Homo sapiens SARNP (SAP domain-containing ribonucleoprotein) (entries 1 to 237 of 948)

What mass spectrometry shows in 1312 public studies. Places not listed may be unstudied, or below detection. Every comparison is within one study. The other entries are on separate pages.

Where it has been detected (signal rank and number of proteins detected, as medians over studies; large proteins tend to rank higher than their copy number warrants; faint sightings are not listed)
• Flp-In T-REx 293 cells: no. 120 of 8300 (1 study)
• cortical plate: no. 83 of 2600 (1 study)
• neurons: no. 140 of 5800 (1 study)
• double-positive cells: no. 150 of 5800 (1 study)
• ventricular zone: no. 110 of 2600 (1 study)
• chorionic villus: no. 61 of 680 (1 study)
• embryonic stem cells: no. 250 of 6900 (5 studies, 150 to 540)
• stem cell-derived islets: no. 220 of 4700 (1 study)
• HEK293 Flp-In cells: no. 310 of 8400 (1 study)
• medial ganglionic eminence: no. 100 of 760 (1 study)
• SCC13 cells: no. 240 of 4400 (1 study)
• NT2 cells: no. 290 of 6100 (2 studies, 180 to 400)
• BeWo b30 cells: no. 250 of 4000 (1 study)
• Flp-In 293 cells: no. 360 of 7700 (1 study)
• lateral ganglionic eminence: no. 120 of 770 (1 study)
• skin-derived mast cells: no. 280 of 4100 (1 study)
• NCI-H660 cells: no. 420 of 9500 (1 study)
• spleen: no. 250 of 3200 (1 study)
• medulloblastoma tumor: no. 400 of 8300 (1 study)
• H460 cells: no. 310 of 4800 (2 studies, 260 to 370)
• CD4+ T cells: no. 330 of 5200 (4 studies, 140 to 410)
• imBMEP-A cells: no. 270 of 3500 (1 study)
• NCI-H23 cells: no. 340 of 5400 (2 studies, 290 to 390)
• hematopoietic stem cells: no. 270 of 3500 (1 study)
• HMy2.C1R cells: no. 410 of 7700 (1 study)
• HCT-15 cells: no. 360 of 5900 (2 studies, 200 to 520)
• HLE-B3 cells: no. 320 of 4600 (1 study)
• MD55A3 cells: no. 410 of 7700 (1 study)
• neuroepithelial stem cells: no. 270 of 3200 (1 study)
• B-ALL cells: no. 200 of 1800 (1 study)
• QBI-293 cells: no. 400 of 7000 (1 study)
• diffuse intrinsic pontine glioma cells: no. 240 of 2600 (1 study)
• BEAS-2B cells: no. 340 of 5100 (2 studies, 340 to 350)
• neural stem cells: no. 440 of 8400 (2 studies, 360 to 530)
• KM12L4a cells: no. 360 of 5600 (1 study)
• MFM223 and MDA-MB-231 cells: no. 410 of 6900 (1 study)
• H9 embryonic stem cells: no. 340 of 4600 (1 study)
• mobilized peripheral blood CD34+ cells: no. 460 of 8300 (1 study)
• Merkel cell carcinoma xenograft tumor (Homo sapiens with Mus musculus): no. 530 of 11000 (1 study)
• AML cells: no. 400 of 6000 (3 studies, 330 to 980)
• lung adenocarcinoma cells: no. 440 of 7100 (2 studies, 270 to 610)
• leukemic stem/progenitor cells: no. 470 of 7800 (1 study)
• colon cancer cells: no. 420 of 6100 (1 study)
• SK-MEL-147 cells: no. 480 of 8000 (1 study)
• melanoma tumor: no. 280 of 2700 (1 study)
• trophectoderm-like cells: no. 500 of 8600 (1 study)
• SK-N-BE(2) cells: no. 400 of 5700 (2 studies, 240 to 570)
• Huh7 cells (Homo sapiens with SARS coronavirus): no. 430 of 6500 (1 study)
• IGROV1 cells: no. 390 of 5200 (1 study)
• A2780 cells: no. 430 of 6100 (4 studies, 410 to 460)
• HEK293A cells: no. 370 of 4400 (1 study)
• CD8+ CAR-T cells: no. 460 of 6400 (1 study)
• telencephalic organoids: no. 440 of 5900 (1 study)
• DU145 cells: no. 450 of 6200 (2 studies, 410 to 500)
• dorsal subventricular zone: no. 160 of 770 (1 study)
• T-REx-293 cells: no. 490 of 7100 (2 studies, 360 to 630)
• tonsil: no. 420 of 5000 (1 study)
• 22Rv1 cells: no. 420 of 5100 (9 studies, middle half 300 to 540)
• KM12SM cells: no. 490 of 6700 (1 study)
• EBC-1 cells: no. 420 of 5000 (2 studies, 260 to 590)
• brain organoids (Homo sapiens with Oropouche virus): no. 440 of 5200 (1 study)
• chronic lymphocytic leukemia cells: no. 370 of 3800 (3 studies, 290 to 640)
• MEG-01 cells: no. 520 of 7300 (2 studies, 460 to 580)
• pluripotent stem cells: no. 460 of 5600 (1 study)
• HEL cells: no. 450 of 5500 (1 study)
• KM12C cells: no. 500 of 6800 (1 study)
• CD34+ hematopoietic stem/progenitor cells: no. 510 of 7000 (1 study)
• neural progenitor cells: no. 390 of 4000 (6 studies, 180 to 570)
• LS174T cells: no. 430 of 4700 (2 studies, 280 to 580)
• differentiated neurons: no. 350 of 3200 (1 study)
• regulatory T cells: no. 350 of 3100 (1 study)
• AC16 cells: no. 510 of 6500 (2 studies, 430 to 590)
• SK-N-BE(2)-C cells: no. 430 of 4700 (1 study)
• A431 cells: no. 500 of 6200 (4 studies, 260 to 820)
• BT40 cells: no. 430 of 4600 (1 study)
• H1975 cells: no. 350 of 3000 (1 study)
• KYSE-270 cells: no. 590 of 8300 (1 study)
• HK-2 cells: no. 440 of 4600 (2 studies, 340 to 540)
• HEK293 cells: no. 460 of 5100 (48 studies, middle half 380 to 640)
• skin tumor: no. 520 of 6500 (1 study)
• kidney tubules: no. 460 of 5000 (1 study)
• colorectal adenoma: no. 480 of 5200 (2 studies)
• OPM-2 cells: no. 600 of 8100 (1 study)
• HAP1 cells: no. 560 of 7000 (11 studies, middle half 430 to 1200)
• SUP-T1 cells: no. 350 of 2700 (2 studies, 330 to 360)
• LX-2 cells: no. 580 of 7300 (2 studies, 500 to 650)
• synovial fibroblasts: no. 320 of 2200 (1 study)
• Jurkat cells: no. 480 of 5000 (18 studies, middle half 360 to 570)
• EGI-1 cells: no. 520 of 5800 (1 study)
• neural stem cell spheroids: no. 350 of 2600 (1 study)
• PNT1A cells: no. 500 of 5300 (1 study)
• pericytes (Homo sapiens with Human immunodeficiency virus 1 with Severe acute respiratory syndrome coronavirus 2): no. 560 of 6500 (1 study)
• AMO-1 cells: no. 440 of 3900 (2 studies, 410 to 460)
• SW620 cells: no. 500 of 5000 (6 studies, 420 to 810)
• CD4+CCR6+ T cells: no. 500 of 5000 (1 study)
• ChiPS4 cells: no. 440 of 3900 (1 study)
• pericytes (Homo sapiens with Severe acute respiratory syndrome coronavirus 2): no. 570 of 6500 (1 study)
• K562 cells: no. 550 of 6100 (20 studies, middle half 420 to 720)
• induced regulatory T cells: no. 420 of 3500 (1 study)
• intrahepatic cholangiocarcinoma cell lines: no. 370 of 2700 (1 study)
• H1299 cells: no. 620 of 7300 (3 studies, 510 to 810)
• LNCaP AI cells: no. 600 of 6700 (1 study)
• NT2-D1 cells: no. 500 of 4800 (1 study)
• 1411H cells: no. 330 of 2100 (1 study)
• TT cells: no. 660 of 8100 (1 study)
• HD-MB03 cells: no. 480 of 4300 (2 studies, 420 to 550)
• LPS141 cells: no. 600 of 6600 (1 study)
• kidney organoids: no. 460 of 3800 (2 studies, 410 to 510)
• induced pluripotent stem cells: no. 590 of 6200 (17 studies, middle half 410 to 930)
• CD4+ CAR-T cells: no. 530 of 5100 (1 study)
• BE(2)-C cells: no. 550 of 5400 (2 studies, 490 to 620)
• JHOC-5 cells: no. 620 of 6900 (2 studies, 560 to 680)
• brain endothelial cells: no. 690 of 8500 (1 study)
• conventional CD4+ T cells: no. 410 of 3000 (1 study)
• SU.86.86 cells: no. 670 of 7900 (1 study)
• CD3+ T cells: no. 420 of 3100 (1 study)
• HPB-ALL cells: no. 430 of 3200 (1 study)
• peripheral blood leukemia cells: no. 570 of 5600 (3 studies, 560 to 620)
• MV4-11 cells: no. 630 of 6700 (5 studies, 270 to 710)
• H441 cells: no. 670 of 7600 (3 studies, 390 to 1100)
• RPMI-8226 cells: no. 610 of 6200 (2 studies, 390 to 820)
• Burkitt lymphoma tumor: no. 540 of 4900 (1 study)
• U1 cells (Homo sapiens with Human immunodeficiency virus 1): no. 620 of 6400 (1 study)
• LS180 cells: no. 810 of 11000 (1 study)
• JeKo-1 cells: no. 580 of 5500 (1 study)
• iPSC-derived neural stem cells: no. 300 of 1500 (1 study)
• iPSC-derived neural stem cells (Homo sapiens with Dengue virus): no. 300 of 1500 (1 study)
• naive B cells: no. 450 of 3300 (2 studies, 310 to 590)
• HEK293T cells: no. 570 of 5200 (45 studies, middle half 450 to 900)
• kidney endothelial cells: no. 730 of 8500 (1 study)
• RD cells: no. 690 of 7700 (2 studies, 570 to 820)
• iPSC-derived cardiomyocyte differentiation culture: no. 520 of 4400 (1 study)
• Kasumi-1 cells: no. 530 of 4500 (1 study)
• activated CD4+ T cells: no. 460 of 3400 (1 study)
• intermediate monocytes: no. 510 of 4100 (1 study)
• SK-MEL-2 cells: no. 640 of 6600 (1 study)
• Calu-3 cells: no. 690 of 7400 (2 studies, 650 to 720)
• WM239A cells: no. 680 of 7200 (1 study)
• A1847 cells: no. 530 of 4400 (1 study)
• VL-17A cells: no. 630 of 6100 (1 study)
• Huh7 cells: no. 660 of 6500 (14 studies, middle half 480 to 750)
• pancreatic stellate cells: no. 530 of 4200 (1 study)
• SEM cells: no. 740 of 8100 (1 study)
• HK-2 cells (Homo sapiens with Severe acute respiratory syndrome coronavirus 2): no. 540 of 4300 (1 study)
• SW480 cells: no. 640 of 6100 (8 studies, middle half 580 to 760)
• CaOV3 cells: no. 580 of 5000 (1 study)
• 293T cells (Homo sapiens with Severe acute respiratory syndrome coronavirus 2): no. 720 of 7600 (1 study)
• NIH:OVCAR-3 cells: no. 580 of 4900 (1 study)
• pancreatic islets: no. 600 of 5200 (2 studies, 490 to 710)
• LP-1 cells: no. 750 of 8100 (1 study)
• HSB-2 cells: no. 480 of 3300 (1 study)
• SKOV3-IP1 cells: no. 660 of 6300 (1 study)
• SK-OV-3 cells: no. 490 of 3400 (6 studies, 98 to 1200)
• U-87 MG cells: no. 630 of 5700 (2 studies, 610 to 650)
• lung endothelial cells: no. 770 of 8500 (1 study)
• OV231 cells: no. 720 of 7200 (1 study)
• medulloblastoma: no. 740 of 7700 (2 studies, 390 to 1100)
• HepG2 cells: no. 640 of 5700 (18 studies, middle half 510 to 1100)
• HEK293T cells (Homo sapiens with Severe acute respiratory syndrome coronavirus 2): no. 620 of 5200 (1 study)
• iPSC-derived midbrain dopaminergic neurons: no. 700 of 6800 (2 studies, 240 to 1200)
• OVCAR-3 cells: no. 740 of 7300 (3 studies, 510 to 940)
• LOUCY cells: no. 520 of 3600 (1 study)
• T cells: no. 530 of 3700 (7 studies, 340 to 720)
• embryoid bodies: no. 740 of 7200 (1 study)
• P12-ICHIKAWA cells: no. 500 of 3300 (1 study)
• WaGa cells (Homo sapiens with Merkel cell polyomavirus): no. 560 of 4200 (1 study)
• KCNR cells: no. 810 of 8700 (1 study)
• SUM159PT cells: no. 640 of 5500 (5 studies, 200 to 1200)
• SW48 cells: no. 510 of 3400 (1 study)
• bone marrow leukemic blasts: no. 410 of 2200 (1 study)
• BLM cells: no. 770 of 7700 (1 study)
• peripheral blood AML blasts: no. 650 of 5500 (1 study)
• LS1034 cells: no. 780 of 7900 (1 study)
• LGG275 astrocytoma cells: no. 640 of 5300 (1 study)
• Huh7 xenograft tumor (Homo sapiens with Mus musculus): no. 580 of 4400 (1 study)
• SH-SY5Y cells: no. 740 of 7100 (15 studies, middle half 580 to 880)
• peripheral blood mononuclear cells: no. 680 of 5900 (5 studies, 470 to 940)
• THP-1 cells: no. 590 of 4400 (18 studies, middle half 460 to 800)
• gastric cancer cell lines: no. 770 of 7500 (1 study)
• ovarian tumor: no. 760 of 7300 (3 studies, 520 to 1300)
• glioma stem cells: no. 740 of 7000 (3 studies, 660 to 780)
• cerebral organoids: no. 660 of 5400 (9 studies, middle half 570 to 1300)
• inner foreskin: no. 220 of 580 (1 study)
• HT-29 cells: no. 760 of 7100 (6 studies, 430 to 1400)
• frontal lobe: no. 490 of 3000 (1 study)
• MM.1S cells: no. 660 of 5400 (6 studies, 430 to 1100)
• hTERT RPE-1 cells: no. 760 of 7100 (3 studies, 720 to 2000)
• liver endothelial cells: no. 830 of 8400 (1 study)
• KARPAS-45 cells: no. 520 of 3400 (1 study)
• CCRF-CEM cells: no. 550 of 3600 (1 study)
• PC-3 cells: no. 650 of 5200 (9 studies, middle half 580 to 940)
• Panc-1 cells: no. 680 of 5600 (8 studies, middle half 570 to 880)
• cholangiocytes: no. 790 of 7500 (1 study)
• MOLT-4 cells: no. 680 of 5600 (2 studies, 510 to 850)
• honeycomb cyst airway: no. 540 of 3500 (1 study)
• pluripotent stem cell-derived neurons: no. 590 of 4100 (1 study)
• DKFZ-BT40 cells: no. 690 of 5600 (1 study)
• Ishikawa cells: no. 680 of 5400 (2 studies, 520 to 830)
• CD8+ T cells: no. 470 of 2600 (3 studies, 420 to 1200)
• PeTa cells: no. 560 of 3700 (1 study)
• NCI-H1650 cells: no. 540 of 3300 (1 study)
• thymus: no. 520 of 3100 (1 study)
• memory T cells: no. 700 of 5500 (1 study)
• OVSAHO cells: no. 660 of 5000 (1 study)
• small airway: no. 480 of 2600 (1 study)
• outer foreskin: no. 230 of 600 (1 study)
• iPSC-derived neural stem cells (Homo sapiens with Zika virus): no. 360 of 1500 (1 study)
• OMM2.5 cells: no. 550 of 3400 (1 study)
• articular chondrocytes: no. 810 of 7200 (1 study)
• umbilical cord blood: no. 440 of 2200 (1 study)
• Ramos cells: no. 630 of 4300 (4 studies, 530 to 840)
• CuFi-5 cells: no. 580 of 3700 (1 study)
• HUVEC-CS cells: no. 740 of 5900 (1 study)
• nasal epithelium ALI culture: no. 630 of 4300 (1 study)
• exocrine pancreas: no. 730 of 5800 (2 studies, 650 to 810)
• iPSC-derived astrocytes: no. 800 of 6900 (3 studies, 400 to 860)
• Calu-3 cells (Homo sapiens with Severe acute respiratory syndrome coronavirus 2): no. 830 of 7400 (4 studies, 620 to 1100)
• ALL-SIL cells: no. 550 of 3300 (1 study)
• MAST109 cells: no. 900 of 8700 (1 study)
• iPSC-derived podocytes: no. 560 of 3400 (1 study)
• cardiac endothelial cells: no. 890 of 8400 (1 study)
• mesangial cells: no. 800 of 6800 (1 study)
• cerebellar cortex: no. 270 of 790 (1 study)
• MDA-MB-436 cells: no. 390 of 1600 (1 study)
• H4 neuroglioma cells: no. 570 of 3500 (1 study)
• colon organoids: no. 670 of 4800 (2 studies, 580 to 760)
• ES-2 cells: no. 680 of 4800 (1 study)
• testis: no. 610 of 3900 (2 studies, 510 to 710)
• iPSC-derived neurons: no. 800 of 6600 (5 studies, 490 to 1200)
• PEER cells: no. 570 of 3400 (1 study)
• RH36 cells: no. 640 of 4300 (1 study)
• NLF cells: no. 590 of 3600 (1 study)
• lymphoma cell lines: no. 940 of 9100 (1 study)
• naive T cells: no. 720 of 5400 (1 study)
• RMG-1 cells: no. 500 of 2500 (1 study)
• DLD-1 cells: no. 610 of 3800 (9 studies, middle half 520 to 790)
• brain microvascular endothelial cells: no. 690 of 4900 (5 studies, 620 to 980)